UL41 (Virion host shutoff protein) in Human herpesvirus 1

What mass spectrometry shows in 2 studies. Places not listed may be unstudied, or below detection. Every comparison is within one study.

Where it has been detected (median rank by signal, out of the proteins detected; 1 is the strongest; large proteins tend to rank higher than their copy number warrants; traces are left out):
monocyte-derived mature dendritic cells (Homo sapiens with Human alphaherpesvirus 2)	#1700 of 3900 (1 study)
mature monocyte-derived dendritic cells (Homo sapiens with human herpesvirus 2)	#1700 of 3800 (1 study)
iPSC-derived neurons (Homo sapiens with Human alphaherpesvirus 1)	#3600 of 8400 (1 study)
monocyte-derived mature dendritic cells (Homo sapiens with Human alphaherpesvirus 1)	#2600 of 3900 (1 study)

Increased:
human iPSC-derived (KOLF2.1J) neurons differentiated for 21 days; HSV-1 (MOI 0.1, 5 days) vs mock infection: 20-fold (n=3)
human iPSC-derived (KOLF2.1J) neurons differentiated for 21 days; HSV-1 (MOI 1, 5 days) vs mock infection: 20-fold (n=3)
human iPSC-derived (KOLF2.1J) neurons differentiated for 21 days; HSV-1 (MOI 5, 5 days) vs mock infection: 19-fold (n=3)
monocyte-derived mature dendritic cells generated in culture from human blood; HSV-1 infection (8 h) vs mock infection: quantified only in HSV-1 8 h (n=3)